**HIP-R (Hsc/Hsp70-interacting protein related, isoform B) in Drosophila melanogaster**

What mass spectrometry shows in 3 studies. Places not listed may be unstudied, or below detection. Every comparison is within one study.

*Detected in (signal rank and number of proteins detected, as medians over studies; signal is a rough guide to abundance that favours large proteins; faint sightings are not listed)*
• whole body [no. 220 of 3100 (1 study)]

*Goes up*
• salm knockdown vs wild type [indirect flight muscles of adult Drosophila melanogaster]: 1.7-fold (n=2)

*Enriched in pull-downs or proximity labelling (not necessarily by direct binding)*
• Golgi Mgat2-TurboID vs lacZ without TurboID [NeutrAvidin pull-downs of biotinylated proteins from fat body of Drosophila melanogaster larvae 6 h after wing imaginal disc ablation]: 6.5-fold (n=3)
• cytosolic V5-TurboID vs lacZ without TurboID [NeutrAvidin pull-downs of biotinylated proteins from fat body of Drosophila melanogaster larvae 6 h after wing imaginal disc ablation]: 63-fold (n=3)
• cytosolic V5-TurboID vs lacZ without TurboID [NeutrAvidin pull-downs of biotinylated proteins from fat body of Drosophila melanogaster larvae 0 h after wing imaginal disc ablation]: 92-fold (n=3)

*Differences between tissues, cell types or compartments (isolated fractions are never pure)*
• jump muscle vs flight muscle [Drosophila melanogaster]: 2.6-fold higher (n=2)